# Staphylococcus aureus Uncharacterized hydrolase SAOUHSC_02465 (SAOUHSC_02465)

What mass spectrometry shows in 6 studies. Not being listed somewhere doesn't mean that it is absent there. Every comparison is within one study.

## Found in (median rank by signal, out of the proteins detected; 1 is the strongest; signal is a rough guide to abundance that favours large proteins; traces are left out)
* cultured cells — rank 820 of 1600 (5 studies, 590 to 1000)

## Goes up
* A549 cell infection environment vs TSB medium [ciprofloxacin-resistant Staphylococcus aureus (strain NCTC 8325 background)]: 2.1-fold (n=3)
* A549 cell infection environment vs TSB medium [ciprofloxacin-sensitive Staphylococcus aureus (strain NCTC 8325 background)]: 1.8-fold (n=3)
* 3.13 µM I16 vs DMSO, exponential phase [Staphylococcus aureus NCTC 8325 cultures in exponential growth phase]: 1.6-fold (n=3)